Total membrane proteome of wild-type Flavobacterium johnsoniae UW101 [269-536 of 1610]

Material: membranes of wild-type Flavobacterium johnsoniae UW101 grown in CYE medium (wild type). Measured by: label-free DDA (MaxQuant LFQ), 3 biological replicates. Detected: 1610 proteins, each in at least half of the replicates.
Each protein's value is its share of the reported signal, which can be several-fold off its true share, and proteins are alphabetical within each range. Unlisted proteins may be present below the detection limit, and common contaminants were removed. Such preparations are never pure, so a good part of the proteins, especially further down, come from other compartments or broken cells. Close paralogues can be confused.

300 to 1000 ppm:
  accA Acetyl-coenzyme A carboxylase carboxyl transferase subunit alpha
  accD Acetyl-coenzyme A carboxylase carboxyl transferase subunit beta
  asnC Asparagine--tRNA ligase
  atpC H+-transporting two-sector ATPase, delta/epsilon subunit
  bipA Large ribosomal subunit assembly factor BipA
  carB Carbamoyl-phosphate synthase, large subunit
  darA Dialkylrecorsinol condensing enzyme DarA
  der GTPase Der
  dnaA Chromosomal replication initiator protein DnaA
  era GTPase Era
  ettA Energy-dependent translational throttle protein EttA
  Fjoh_0023 Type I phosphodiesterase/nucleotide pyrophosphatase
  Fjoh_0041 Replicative DNA helicase
  Fjoh_0050 Hypothetical lipoprotein
  Fjoh_0083 Periplasmic binding protein
  Fjoh_0101 DUF2892 domain-containing protein
  Fjoh_0112 Phosphoglucomutase/phosphomannomutase alpha/beta/alpha domain I
  Fjoh_0115 ABC transporter related
  Fjoh_0127 Outer membrane protein beta-barrel domain-containing protein
  Fjoh_0132 DUF4290 domain-containing protein
  Fjoh_0202 Cobyrinic acid a,c-diamide synthase
  Fjoh_0209 Peptidase family S54, Rhomboid family protein
  Fjoh_0221 Candidate beta-glycosyltransferase Glycosyltransferase family 2
  Fjoh_0234 C4-type zinc ribbon domain-containing protein
  Fjoh_0246 Peptidoglycan-binding LysM
  Fjoh_0252 TonB-dependent receptor, plug
  Fjoh_0275 DUF306 domain-containing protein
  Fjoh_0285 ABC transporter related
  Fjoh_0328 Polysaccharide biosynthesis protein CapD
  Fjoh_0338 Alpha-glycosyltransferase-like protein Glycosyltransferase family 4
  Fjoh_0352 Lipopolysaccharide biosynthesis protein
  Fjoh_0355 Mannose-1-phosphate guanylyltransferase (GDP)
  Fjoh_0356 UDP-glucose/GDP-mannose dehydrogenase
  Fjoh_0358 UDP-glucose 6-dehydrogenase
  Fjoh_0460 MotA/TolQ/ExbB proton channel
  Fjoh_0488 TPR repeat-containing protein
  Fjoh_0489 ABC-type phosphate transport system periplasmic component-like protein
  Fjoh_0504 Uncharacterized protein
  Fjoh_0521 Ribonucleoside-diphosphate reductase
  Fjoh_0532 Co-chaperone DjlA N-terminal domain-containing protein
  Fjoh_0581 Exporter of the RND superfamily-like protein
  Fjoh_0648 DUF177 domain-containing protein
  Fjoh_0649 4-hydroxythreonine-4-phosphate dehydrogenase
  Fjoh_0690 Ferritin
  Fjoh_0709 Glutamate dehydrogenase
  Fjoh_0716 VWFA domain-containing protein
  Fjoh_0719 BatA-like protein
  Fjoh_0723 BatE-like protein
  Fjoh_0829 Candidate murein polymerase Glycosyltransferase family 51
  Fjoh_0885 Outer membrane protein beta-barrel domain-containing protein
  Fjoh_1021 RNA binding S1 domain protein
  Fjoh_1067 Peptidase subfamily M23B-like protein
  Fjoh_1122 Aldose 1-epimerase
  Fjoh_1131 PfkB domain carbohydrate kinase
  Fjoh_1138 3-oxoacyl-[acyl-carrier-protein] synthase 2
  Fjoh_1141 Pyruvate kinase
  Fjoh_1152 Aminopeptidase
  Fjoh_1182 FeS assembly ATPase SufC
  Fjoh_1201 Hypothetical lipoprotein
  Fjoh_1216 Aspartate kinase
  Fjoh_1267 Efflux transporter, RND family, MFP subunit
  Fjoh_1290 glutaryl-CoA dehydrogenase (ETF)
  Fjoh_1303 RNP-1 like RNA-binding protein
  Fjoh_1370 YokE-like PH domain-containing protein
  Fjoh_1405 SusC-like TonB-dependent receptor
  Fjoh_1410 PKD domain containing protein
  Fjoh_1412 Long-chain fatty acid transport protein
  Fjoh_1420 Amino acid/peptide transporter
  Fjoh_1427 Lipid-A-disaccharide synthase
  Fjoh_1430 Carboxyl-terminal processing peptidase-1
  Fjoh_1434 MG2 domain-containing protein
  Fjoh_1453 Uncharacterized membrane-associated proteinn
  Fjoh_1457 Cell shape-determining protein MreC
  Fjoh_1463 Fructose-bisphosphate aldolase
  Fjoh_1532 Ribonuclease, Rne/Rng family
  Fjoh_1671 Outer membrane efflux protein
  Fjoh_1674 MscS Mechanosensitive ion channel
  Fjoh_1676 Nitrogen-fixing NifU domain protein
  Fjoh_1688 Outer membrane chaperone Skp (OmpH)
  Fjoh_1718 Signal peptide peptidase A, SppA, 67K type
  Fjoh_1731 DUF983 domain-containing protein
  Fjoh_1747 Aminotransferase
  Fjoh_1771 CarboxypepD_reg-like domain-containing protein
  Fjoh_1773 Aminopeptidase N-like protein
  Fjoh_1774 Sec-independent translocation protein mttA/Hcf106
  Fjoh_1776 O-methyltransferase, family 3
  Fjoh_1780 Lipid/polyisoprenoid-binding YceI-like domain-containing protein
  Fjoh_1805 Peptidoglycan glycosyltransferase
  Fjoh_1845 Protein-export membrane protein SecG
  Fjoh_1868 Exopolyphosphatase-like protein
  Fjoh_1889 TPM domain-containing protein
  Fjoh_1895 ABC transporter related
  Fjoh_1926 Porin
  Fjoh_1951 Aconitase
  Fjoh_2075 Phage repressor
  Fjoh_2112 Cell divisionFtsK/SpoIIIE
  Fjoh_2139 Cytochrome c biogenesis protein, transmembrane region
  Fjoh_2191 Peptidyl-prolyl cis-trans isomerase
  Fjoh_2248 TonB-dependent receptor
  Fjoh_2251 asparagine synthase (glutamine-hydrolyzing)
  Fjoh_2280 TonB-dependent siderophore receptor
  Fjoh_2288 Hypothetical lipoprotein
  Fjoh_2327 Hypothetical lipoprotein
  Fjoh_2409 Ferredoxin-dependent glutamate synthase
  Fjoh_2419 8-amino-7-oxononanoate synthase
  Fjoh_2473 DNA topoisomerase (ATP-hydrolyzing)
  Fjoh_2475 DNA topoisomerase (ATP-hydrolyzing)
  Fjoh_2500 RNA methyltransferase, TrmA family
  Fjoh_2518 Kdo domain containing protein
  Fjoh_2520 Glycosyltransferase family 9
  Fjoh_2536 Copper-exporting ATPase
  Fjoh_2539 4Fe-4S ferredoxin, iron-sulfur binding domain protein
  Fjoh_2582 SSU ribosomal protein S6P modification protein
  Fjoh_2585 Tetratricopeptide TPR_2 repeat protein
  Fjoh_2587 Chromosome segregation protein
  Fjoh_2589 Shikimate dehydrogenase substrate binding, N-terminal domain protein
  Fjoh_2595 Superoxide dismutase
  Fjoh_2597 Phosphatidylserine decarboxylase related protein
  Fjoh_2614 Uncharacterized protein
  Fjoh_2619 PASTA domain containing protein
  Fjoh_2731 Heavy metal efflux pump, CzcA family
  Fjoh_2799 Hypothetical lipoprotein
  Fjoh_2810 Deoxyhypusine synthase
  Fjoh_2815 ABC transporter related
  Fjoh_2910 DUF4258 domain-containing protein
  Fjoh_2913 DNA mismatch repair protein MutS domain protein
  Fjoh_2926 Uncharacterized protein
  Fjoh_2939 Efflux transporter, RND family, MFP subunit
  Fjoh_3059 AAA ATPase, central domain protein
  Fjoh_3308 DoxX family protein
  Fjoh_3386 tyrosine--tRNA ligase
  Fjoh_3417 Hypothetical lipoprotein
  Fjoh_3461 histidine kinase
  Fjoh_3468 RNA polymerase Rpb6
  Fjoh_3469 DNA uptake lipoprotein-like protein
  Fjoh_3503 Alkyl hydroperoxide reductase/ Thiol specific antioxidant/ Mal allergen
  Fjoh_3901 TonB-dependent receptor
  Fjoh_3906 Hydrogenase (NiFe) small subunit HydA
  Fjoh_3911 Peptidyl-prolyl cis-trans isomerase
  Fjoh_4503 Lipid A biosynthesis acyltransferase
  Fjoh_4510 Cytokinin riboside 5-monophosphate phosphoribohydrolase
  Fjoh_4558 RagB/SusD domain protein
  Fjoh_4559 SusC-like TonB-dependent receptor
  Fjoh_4575 Sodium:dicarboxylate symporter
  Fjoh_4733 WGR domain protein
  Fjoh_4753 3-hydroxyacyl-CoA dehydrogenase, NAD-binding
  Fjoh_4774 Transcriptional regulator
  Fjoh_4785 TonB-dependent receptor
  Fjoh_4788 Beta-lactamase
  Fjoh_4808 beta-N-acetylhexosaminidase
  Fjoh_4811 D-lactate dehydrogenase (Cytochrome)
  Fjoh_4902 Outer membrane efflux protein
  Fjoh_4944 N-acetylmuramoyl-L-alanine amidase
  Fjoh_5007 Cytochrome-c peroxidase
  Fjoh_5023 Sulfatase
  Fjoh_5037 Short-chain dehydrogenase/reductase SDR
  ftsX Cell division protein FtsX
  ftsY Signal recognition particle receptor FtsY
  ftsZ Cell division protein FtsZ
  gcvP Glycine dehydrogenase (decarboxylating)
  gldB GldB
  gldG GldG
  gldH Gliding motility lipoprotein GldH
  gldI Peptidyl-prolyl cis-trans isomerase
  hflX GTPase HflX
  icmF Fused isobutyryl-CoA mutase
  kdpB Potassium-transporting ATPase ATP-binding subunit
  kup Probable potassium transport system protein Kup
  lon Lon protease
  mraY Phospho-N-acetylmuramoyl-pentapeptide-transferase
  mutS DNA mismatch repair protein MutS
  ndk Nucleoside diphosphate kinase
  nuoB NADH-quinone oxidoreductase subunit B
  nuoE NADH dehydrogenase subunit E
  nuoL NADH dehydrogenase subunit L
  nuoM NADH dehydrogenase subunit M
  pepT Peptidase T
  pnp Polyribonucleotide nucleotidyltransferase
  polA DNA polymerase I
  ppk Polyphosphate kinase
  prfA Peptide chain release factor 1
  pyrD Dihydroorotate dehydrogenase (quinone)
  remB RemB
  rimP Ribosome maturation factor RimP
  rpsK Small ribosomal subunit protein uS11
  rpsL Small ribosomal subunit protein uS12
  sprB SprB
  sprD SprD
  tal Probable transaldolase
  tgt Queuine tRNA-ribosyltransferase
  topA DNA topoisomerase 1
  tpiA Triosephosphate isomerase

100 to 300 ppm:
  aspS Aspartate--tRNA ligase
  def Peptide deformylase
  efp Elongation factor P
  Fjoh_0074 Endonuclease/exonuclease/phosphatase
  Fjoh_0106 ABC transporter related
  Fjoh_0111 Candidate beta-glycosyltransferase Glycosyltransferase family 2 protein
  Fjoh_0125 Outer membrane protein beta-barrel domain-containing protein
  Fjoh_0228 Glyceraldehyde-3-phosphate dehydrogenase, type I
  Fjoh_0289 DUF4105 domain-containing protein
  Fjoh_0344 Uncharacterized protein
  Fjoh_0351 Phosphodiesterase
  Fjoh_0406 RNA methyltransferase, TrmH family, group 3
  Fjoh_0447 Methyltransferase
  Fjoh_0585 Lipoprotein
  Fjoh_0663 Hypothetical lipoprotein
  Fjoh_0729 4-hydroxyphenylpyruvate dioxygenase
  Fjoh_0764 Hypothetical lipoprotein
  Fjoh_0831 OmpA/MotB domain protein
  Fjoh_0847 Serine--tRNA ligase
  Fjoh_0871 Peptidase family M28
  Fjoh_0881 Fumarate hydratase class I
  Fjoh_0891 PSP1 domain protein
  Fjoh_0957 Delta-aminolevulinic acid dehydratase
  Fjoh_0960 Electron transport protein SCO1/SenC
  Fjoh_0969 Phospholipid/glycerol acyltransferase
  Fjoh_1252 PepSY-associated TM helix domain protein
  Fjoh_1340 Ribosomal subunit interface protein
  Fjoh_1413 LPS export ABC transporter periplasmic protein LptC
  Fjoh_1438 TonB-dependent receptor, plug
  Fjoh_1482 Deoxynucleoside kinase
  Fjoh_1494 Aspartate kinase
  Fjoh_1507 Ferredoxin--NADP reductase
  Fjoh_1548 AsmA family protein
  Fjoh_1568 DUF3857 domain-containing protein
  Fjoh_1727 DegT/DnrJ/EryC1/StrS aminotransferase
  Fjoh_1847 Hypothetical lipoprotein
  Fjoh_1860 ABC transporter related
  Fjoh_1930 Amino acid permease-associated region
  Fjoh_1952 Aconitate hydratase A
  Fjoh_2151 Hypothetical lipoprotein
  Fjoh_2223 (P)ppGpp synthetase I, SpoT/RelA
  Fjoh_2229 ATPase associated with various cellular activities, AAA_3
  Fjoh_2246 Tetratricopeptide TPR_2 repeat protein
  Fjoh_2394 Phospholipid/glycerol acyltransferase
  Fjoh_2424 Membrane protein YfhO
  Fjoh_2452 DEAD/DEAH box helicase domain protein
  Fjoh_2521 Candidate beta-glycosyltransferase Glycosyltransferase family 2
  Fjoh_2543 Uncharacterized protein
  Fjoh_2708 UspA domain protein
  Fjoh_2733 Outer membrane efflux protein
  Fjoh_2778 DUF2911 domain-containing protein
  Fjoh_2940 Acriflavin resistance protein
  Fjoh_2941 Outer membrane efflux protein
  Fjoh_2946 Anti-sigma factor
  Fjoh_3108 T9SS type A sorting domain-containing protein
  Fjoh_3354 histidine kinase
  Fjoh_3437 Aminopeptidase N-like protein peptidase family M1
  Fjoh_3515 Peptidoglycan peptidase
  Fjoh_3529 Phosphate acetyltransferase
  Fjoh_4268 Hypothetical lipoprotein
  Fjoh_4501 DUF541 domain-containing protein
  Fjoh_4534 Ppx/GppA phosphatase
  Fjoh_4568 Short-chain dehydrogenase/reductase SDR
  Fjoh_4573 DEAD/DEAH box helicase domain protein
  Fjoh_4579 Hypothetical lipoprotein
  Fjoh_4661 Peptidase family M28
  Fjoh_4819 beta-N-acetylhexosaminidase
  Fjoh_4877 AAA ATPase
  Fjoh_4881 Beta-lactamase domain protein
  Fjoh_4903 Secretion protein HlyD family protein
  Fjoh_4924 Nucleoid-associated protein
  groES Co-chaperonin GroES
  gyrA DNA gyrase subunit A
  queA S-adenosylmethionine:tRNA ribosyltransferase-isomerase
  secE Protein translocase subunit SecE
  thrS Threonine--tRNA ligase